MRPS24 – 28S ribosomal protein S24, mitochondrial, Gallus gallus

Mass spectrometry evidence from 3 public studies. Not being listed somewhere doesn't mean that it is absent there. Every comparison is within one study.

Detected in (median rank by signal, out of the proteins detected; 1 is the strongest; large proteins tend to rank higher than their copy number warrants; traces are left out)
liver | #2500 of 5300 (1 study)
DT40 cells | #2600 of 4100 (1 study)
brain | #3600 of 6300 (1 study)